GNL3 (Guanine nucleotide-binding protein-like 3), Gallus gallus

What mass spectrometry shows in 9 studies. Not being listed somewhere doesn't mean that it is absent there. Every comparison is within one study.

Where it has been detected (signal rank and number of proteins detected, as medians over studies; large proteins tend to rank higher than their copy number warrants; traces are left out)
- liver	no. 740 of 5300 (1 study)
- DT40 cells	no. 910 of 5100 (2 studies, 760 to 1100)
- bursa of Fabricius (Gallus gallus with Reticuloendotheliosis virus)	no. 990 of 5600 (1 study)
- chondrogenic micromass culture	no. 1100 of 5900 (1 study)
- midbrain	no. 1000 of 5800 (1 study)
- embryonic fibroblasts	no. 1000 of 2300 (1 study)
- brain	no. 3900 of 6300 (1 study)

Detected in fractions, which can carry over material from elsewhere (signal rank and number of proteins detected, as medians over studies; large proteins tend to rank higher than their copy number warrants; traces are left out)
- DT40 cells, chromatin	no. 600 of 4200 (1 study)

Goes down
- day 15 vs day 1 of chondrogenic culture — chondrogenic micromass cultures from chicken embryonic limb bud chondroprogenitor cells — 3.7-fold (n=3)
- day 6 vs day 1 of chondrogenic culture — chondrogenic micromass cultures from chicken embryonic limb bud chondroprogenitor cells — 5-fold (n=3)

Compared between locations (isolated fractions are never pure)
- migrasomes (collagen) vs cell body — Gallus gallus embryo cells — 1.9-fold lower (n=3)
- migrasomes (trypsin) vs cell body — Gallus gallus embryo cells — 1.7-fold lower (n=2)